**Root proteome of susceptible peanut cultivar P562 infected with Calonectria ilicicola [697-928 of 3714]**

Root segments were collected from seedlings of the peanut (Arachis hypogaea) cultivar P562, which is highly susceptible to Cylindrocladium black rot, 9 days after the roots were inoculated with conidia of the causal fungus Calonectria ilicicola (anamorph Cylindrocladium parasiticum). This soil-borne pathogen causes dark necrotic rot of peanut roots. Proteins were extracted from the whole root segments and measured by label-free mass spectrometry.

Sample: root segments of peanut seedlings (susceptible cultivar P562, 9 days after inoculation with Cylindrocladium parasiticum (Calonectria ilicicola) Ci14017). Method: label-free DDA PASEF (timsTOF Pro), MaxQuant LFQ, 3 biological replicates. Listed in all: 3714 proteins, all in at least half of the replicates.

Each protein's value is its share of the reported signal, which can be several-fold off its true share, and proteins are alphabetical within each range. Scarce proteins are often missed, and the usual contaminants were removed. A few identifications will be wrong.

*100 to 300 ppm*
* RYQ79256.1 (stilbene synthase 3-like)
* RYQ80424.1 (V-type proton ATPase subunit H-like)
* RYQ80440.1 (STS14 protein-like)
* RYQ80587.1 (patatin-like protein 1)
* RYQ81271.1 (thioredoxin reductase NTRB-like)
* RYQ81451.1 (26S proteasome non-ATPase regulatory subunit 13 homolog B)
* RYQ81543.1 (hypothetical protein Ahy_Scaffold1g107437 isoform D)
* RYQ82054.1 (probable cinnamyl alcohol dehydrogenase 1)
* RYQ82300.1 (probable NAD(P)H dehydrogenase (quinone) FQR1-like 1)
* RYQ82703.1 (cationic peroxidase 2-like)
* RYQ82706.1 (3-hydroxyacyl-[acyl-carrier-protein] dehydratase FabZ-like)
* RYQ83873.1 (eukaryotic translation initiation factor 3 subunit F)
* RYQ84172.1 (clathrin heavy chain 1)
* RYQ86162.1 (syntaxin-121)
* RYQ86250.1 (tryptophan synthase beta chain 2)
* RYQ86404.1 (valine--tRNA ligase, mitochondrial 1 isoform X1)
* RYQ87755.1 (eukaryotic initiation factor 4A-10)
* RYQ87764.1 (seed linoleate 9S-lipoxygenase-3-like isoform X1)
* RYQ87822.1 (mavicyanin)
* RYQ87921.1 (non-specific phospholipase C3-like)
* RYQ88138.1 (dynamin-related protein 1E-like)
* RYQ88953.1 (linoleate 9S-lipoxygenase-like)
* RYQ90943.1 (probable low-specificity L-threonine aldolase 1)
* RYQ91444.1 (methionine gamma-lyase-like)
* RYQ91530.1 (Bowman-Birk type proteinase inhibitor B-II)
* RYQ91713.1 (probable aldo-keto reductase 1 isoform X1)
* RYQ91846.1 (probable plastid-lipid-associated protein 6, chloroplastic)
* RYQ92443.1 (probable 6-phosphogluconolactonase 4, chloroplastic)
* RYQ93072.1 (60S ribosomal protein L3-1)
* RYQ93368.1 (2-alkenal reductase (NADP(+)-dependent)-like)
* RYQ93558.1 (ubiquitin receptor RAD23c-like isoform X2)
* RYQ93714.1 (kynurenine formamidase-like)
* RYQ93955.1 (stem-specific protein TSJT1)
* RYQ94762.1 (methylthioribose-1-phosphate isomerase)
* RYQ94775.1 (quinone oxidoreductase)
* RYQ96107.1 (glutathione S-transferase 3-like)
* RYQ96926.1 (ubiquitin carboxyl-terminal hydrolase 14)
* RYQ97044.1 (probable NAD(P)H dehydrogenase (quinone) FQR1-like 1)
* RYQ97284.1 (peroxidase P7-like)
* RYQ98007.1 (aquaporin PIP2-7)
* RYQ98298.1 (threonine synthase, chloroplastic)
* RYR00471.1 (citrate synthase, glyoxysomal-like)
* RYR00805.1 (transmembrane emp24 domain-containing protein p24beta2 isoform X1)
* RYR01556.1 (NPL4-like protein 2)
* RYR01838.1 (nodal modulator 1)
* RYR03983.1 (aspartic proteinase nepenthesin-2)
* RYR04145.1 (ovarian cancer-associated gene 2 protein homolog)
* RYR04390.1 (developmentally-regulated G-protein 3)
* RYR06940.1 (kunitz-type trypsin inhibitor-like 1 protein)
* RYR07314.1 (asparagine--tRNA ligase, cytoplasmic 1-like)
* RYR07393.1 (proteasome subunit beta type-7-A)
* RYR09701.1 (pyruvate dehydrogenase E1 component subunit alpha, mitochondrial isoform X2)
* RYR10029.1 (60S acidic ribosomal protein P2A-like)
* RYR10188.1 (putative 12-oxophytodienoate reductase 11)
* RYR10243.1 (TOM1-like protein 2)
* RYR10743.1 (60S ribosomal protein L8-3)
* RYR10967.1 (cytochrome P450 71D8-like)
* RYR11285.1 (branched-chain-amino-acid aminotransferase 3, chloroplastic isoform X1)
* RYR11877.1 (basic 7S globulin-like)
* RYR11893.1 (peroxiredoxin-2F, mitochondrial)
* RYR11972.1 (aspartic proteinase A1 isoform X2)
* RYR12328.1 (obg-like ATPase 1)
* RYR12777.1 (glucan endo-1,3-beta-glucosidase, basic isoform-like)
* RYR12824.1 (GTP-binding protein SAR1A-like)
* RYR13588.1 (40S ribosomal protein S17-4-like)
* RYR15493.1 (proline iminopeptidase)
* RYR15701.1 (cysteine-rich repeat secretory protein 55)
* RYR15875.1 (serine hydroxymethyltransferase 3, chloroplastic-like)
* RYR16449.1 (subtilisin-like protease Glyma18g48580 isoform X2)
* RYR16756.1 (cyclic phosphodiesterase-like)
* RYR16846.1 (importin-5)
* RYR17198.1 (eukaryotic translation initiation factor 3 subunit I-like)
* RYR17359.1 (26S proteasome non-ATPase regulatory subunit 8 homolog A)
* RYR17750.1 (40S ribosomal protein S16)
* RYR18249.1 (probable 1-deoxy-D-xylulose-5-phosphate synthase 2, chloroplastic)
* RYR18350.1 (LOW QUALITY PROTEIN: NADH dehydrogenase [ubiquinone] iron-sulfur protein 1, mitochondrial[Arachis duranensis](predicted))
* RYR18576.1 (40S ribosomal protein S6)
* RYR20530.1 (beta-galactosidase-like)
* RYR21178.1 (bifunctional nitrilase/nitrile hydratase NIT4A)
* RYR21338.1 (aspartate aminotransferase, mitochondrial)
* RYR21713.1 (LOW QUALITY PROTEIN: beta-amylase-like)
* RYR22280.1 (alcohol dehydrogenase-like 1)
* RYR22802.1 (glycine-rich RNA-binding protein GRP1A-like)
* RYR22853.1 (phospholipase A-2-activating protein)
* RYR22896.1 (endochitinase EP3-like)
* RYR23132.1 (heat shock cognate 70 kDa protein 2)
* RYR23212.1 (mitogen-activated protein kinase 3)
* RYR23264.1 (basic transcription factor 3-like)
* RYR23502.1 (elongation factor Tu, chloroplastic)
* RYR23584.1 (beta-galactosidase 9)
* RYR24219.1 (anthranilate N-methyltransferase-like)
* RYR25790.1 (probable voltage-gated potassium channel subunit beta)
* RYR25929.1 (pyruvate kinase 1, cytosolic-like)
* RYR26610.1 (probable glutathione S-transferase)
* RYR27912.1 (DNA damage-inducible protein 1)
* RYR28480.1 (salicylic acid-binding protein 2-like isoform X1)
* RYR29466.1 (hsp70-Hsp90 organizing protein 1-like)
* RYR30135.1 (nucleosome assembly protein 1)
* RYR30149.1 (cytokinin dehydrogenase 2-like)
* RYR30265.1 (ribulose bisphosphate carboxylase small chain, chloroplastic-like)
* RYR30272.1 (NADPH--cytochrome P450 reductase 2)
* RYR30331.1 (probable alpha,alpha-trehalose-phosphate synthase)
* RYR30628.1 (blue copper protein-like)
* RYR30879.1 (peroxisomal fatty acid beta-oxidation multifunctional protein MFP2)
* RYR32986.1 (UDP-glycosyltransferase 83A1-like)
* RYR34217.1 (60S acidic ribosomal protein P1)
* RYR34444.1 (aminoacylase-1-like)
* RYR34857.1 (probable carboxylesterase 1)
* RYR35153.1 (ras-related protein RABH1e)
* RYR35298.1 (T-complex protein 1 subunit epsilon)
* RYR35619.1 (actin-7-like)
* RYR36259.1 (pyridoxal 5-phosphate synthase subunit PDX1.3)
* RYR36264.1 (26S proteasome non-ATPase regulatory subunit 14 homolog)
* RYR36555.1 (probable alkaline/neutral invertase D)
* RYR36667.1 (40S ribosomal protein S18)
* RYR37011.1 (protein transport protein Sec24-like At4g32640)
* RYR37324.1 (vacuolar-sorting receptor 1)
* RYR37629.1 (tripeptidyl-peptidase 2-like)
* RYR37758.1 (pyruvate kinase 1, cytosolic-like)
* RYR38296.1 (ureidoglycolate hydrolase)
* RYR38635.1 (T-complex protein 1 subunit gamma)
* RYR39973.1 (peroxidase A2-like)
* RYR40830.1 (LOW QUALITY PROTEIN: coatomer subunit beta-3-like)
* RYR41183.1 (cysteine proteinase COT44 isoform X2)
* RYR41859.1 (probable N-succinyldiaminopimelate aminotransferase DapC)
* RYR42072.1 (14-3-3-like protein B)
* RYR42224.1 (NADH dehydrogenase [ubiquinone] flavoprotein 2, mitochondrial)
* RYR42252.1 (LOW QUALITY PROTEIN: aminopeptidase M1)
* RYR42435.1 (subtilisin-like protease SBT1.7)
* RYR42655.1 (xanthine dehydrogenase 1-like isoform X1)
* RYR42843.1 (elongation factor 1-alpha)
* RYR44971.1 (nucleotide pyrophosphatase/phosphodiesterase isoform X2)
* RYR45472.1 (reactive Intermediate Deaminase A, chloroplastic)
* RYR45560.1 (ribose-phosphate pyrophosphokinase 4-like)
* RYR45632.1 (DNA-3-methyladenine glycosylase-...(predicted))
* RYR45691.1 (dihydropyrimidinase)
* RYR47370.1 (xylulose kinase isoform X1)
* RYR47372.1 (tubulin alpha-4 chain)
* RYR47407.1 (phosphoenolpyruvate carboxykinase)
* RYR47542.1 (isoamylase 3, chloroplastic)
* RYR47767.1 (aldehyde dehydrogenase family 3 member H1-like)
* RYR47968.1 (pathogen-related protein-like)
* RYR48290.1 (serpin-ZX-like)
* RYR48674.1 (probable 26S proteasome non-ATPase regulatory subunit 3)
* RYR49353.1 (aspartic proteinase CDR1-like)
* RYR49639.1 (thioredoxin-like protein Clot)
* RYR49973.1 (lectin alpha chain-like)
* RYR51002.1 (calcium-transporting ATPase 4, endoplasmic reticulum-type-like)
* RYR51801.1 (insulin-degrading enzyme-like 1, peroxisomal)
* RYR52100.1 (bifunctional protein FolD 2)
* RYR52151.1 (sucrose synthase 2)
* RYR52196.1 (probable glutamyl endopeptidase, chloroplastic)
* RYR52322.1 (rhicadhesin receptor-like)
* RYR52486.1 (probable linoleate 9S-lipoxygenase 5)
* RYR52593.1 (DNA-damage-repair/toleration protein DRT102)
* RYR52608.1 (protein IQ-DOMAIN 14-like)
* RYR52817.1 (exportin-2)
* RYR52920.1 (dolichyl-diphosphooligosaccharide--protein glycosyltransferase subunit 2)
* RYR53421.1 (phenylalanine ammonia-lyase 1)
* RYR53531.1 (protein YLS9-like)
* RYR54004.1 (glutamate dehydrogenase 1)
* RYR54202.1 (alpha-mannosidase isoform X1)
* RYR54276.1 (serine--tRNA ligase-like)
* RYR54304.1 (translocon-associated protein subunit beta)
* RYR54547.1 (succinate dehydrogenase [ubiquinone] iron-sulfur subunit 2, mitochondrial-like)
* RYR55781.1 (alpha-amylase)
* RYR55963.1 (uncharacterized oxidoreductase At4g09670)
* RYR55980.1 (ran-binding protein 1 homolog b-like)
* RYR56845.1 (2-methylene-furan-3-one reductase-like)
* RYR57327.1 (protein phosphatase PP2A regulatory subunit A)
* RYR58601.1 (LOW QUALITY PROTEIN: UDP-glycosyltransferase 708D1-like)
* RYR58842.1 (long chain acyl-CoA synthetase 4-like)
* RYR59793.1 (mitochondrial outer membrane protein porin of 36 kDa-like)
* RYR59968.1 (2-alkenal reductase (NADP(+)-dependent))
* RYR60130.1 (60S ribosomal protein L23a)
* RYR60170.1 (probable aldo-keto reductase 2)
* RYR60932.1 (serine carboxypeptidase-like 20)
* RYR60982.1 (probable UDP-arabinopyranose mutase 5)
* RYR61573.1 (vacuolar-sorting receptor 1-like)
* RYR62343.1 (peptidyl-prolyl cis-trans isomerase FKBP62-like isoform X1)
* RYR63290.1 (cytochrome b561 and DOMON domain-containing protein At4g17280-like)
* RYR63357.1 (1-aminocyclopropane-1-carboxylate oxidase-like)
* RYR63362.1 (light-induced protein, chloroplastic)
* RYR63399.1 (aminomethyltransferase, mitochondrial)
* RYR64105.1 (peroxisomal (S)-2-hydroxy-acid oxidase GLO1-like)
* RYR64153.1 (purple acid phosphatase 8-like)
* RYR64282.1 (3-oxoacyl-[acyl-carrier-protein] synthase I, chloroplastic)
* RYR64600.1 (basic blue protein)
* RYR64713.1 (LOW QUALITY PROTEIN: THO complex subunit 2)
* RYR64967.1 (eukaryotic translation initiation factor 2 subunit gamma-like)
* RYR64981.1 (glutathione S-transferase U17-like)
* RYR65025.1 (probable inactive purple acid phosphatase 1)
* RYR65650.1 (vesicle-fusing ATPase)
* RYR65902.1 (beta-ureidopropionase)
* RYR66714.1 (V-type proton ATPase subunit E)
* RYR68143.1 (probable protein phosphatase 2C 39)
* RYR69000.1 (eukaryotic translation initiation factor 3 subunit E)
* RYR69641.1 (beta-adaptin-like protein B isoform X1)
* RYR69782.1 (coatomer subunit alpha-2)
* RYR70067.1 (non-symbiotic hemoglobin 1)
* RYR70198.1 (universal stress protein A-like protein)
* RYR70498.1 (UDP-D-apiose/UDP-D-xylose synthase 2)
* RYR70536.1 (ferredoxin, root R-B1-like)
* RYR70908.1 (uncharacterized isomerase BH0283-like)
* RYR71238.1 (60S ribosomal protein L7-2 isoform X1)
* RYR71492.1 (sucrose-phosphatase 1-like)
* RYR72737.1 (N-carbamoylputrescine amidase)
* RYR72880.1 (aldo-keto reductase family 4 member C9-like)
* RYR72947.1 (60S ribosomal protein L4-like)
* RYR73488.1 (serine carboxypeptidase-like)
* RYR73598.1 (glutathione S-transferase L3-like)
* RYR73864.1 (copper transport protein ATX1-like)
* RYR74061.1 (elongation factor 1-gamma)
* RYR74141.1 (methylcrotonoyl-CoA carboxylase subunit alpha, mitochondrial)
* RYR74673.1 (NAD-dependent malic enzyme 2, mitochondrial-like)
* RYR74726.1 ((+)-neomenthol dehydrogenase-like)
* RYR74925.1 (soluble inorganic pyrophosphatase 1)
* RYR75298.1 (DEAD-box ATP-dependent RNA helicase 56 isoform X1)
* RYR75616.1 (UDP-glucose 6-dehydrogenase 3-like)
* RYR75918.1 (S-adenosylmethionine synthase)
* RYR76251.1 (endo-1,3)
* RYR76379.1 (alanine--tRNA ligase)
* RYR76456.1 (3-oxo-Delta(4,5)-steroid 5-beta-reductase-like)
* RYR76515.1 (galactokinase)
* RYR76637.1 (methyl-CpG-binding domain-containing protein 11-like)
* RYR76887.1 (serine carboxypeptidase II-2 isoform X1)
* RYR77024.1 (mitochondrial outer membrane protein porin 4)
* RYR77829.1 (26S proteasome non-ATPase regulatory subunit 6 homolog)
* RYR78105.1 (L-lactate dehydrogenase A)
* RYR78362.1 (26S protease regulatory subunit 6B homolog)
* RYR79848.1 (glycerophosphodiester phosphodiesterase GDPDL4)
* RYR79896.1 (protein ASPARTIC PROTEASE IN GUARD CELL 2-like)